Zinc finger protein ZFAT (Zfat) in Mus musculus

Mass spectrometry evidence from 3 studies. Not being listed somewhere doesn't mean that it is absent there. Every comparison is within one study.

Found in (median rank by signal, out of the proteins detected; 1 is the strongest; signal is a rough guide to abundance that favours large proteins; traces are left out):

- CD8+ T cells [#5300 of 7900 (1 study)]

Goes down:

- HDAC1 knockout vs wild type, under classical Th2 polarisation, in in vitro polarised CD4+ T cells from spleen and lymph nodes of mice: 1.3-fold (n=4)

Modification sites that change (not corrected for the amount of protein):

- S648 phosphorylation (Q7TS63): Ybx1 shRNA knockdown vs non-targeting shRNA, in mouse Ba/F3 pro-B cells expressing JAK2 V617F: 1.5-fold lower (n=4)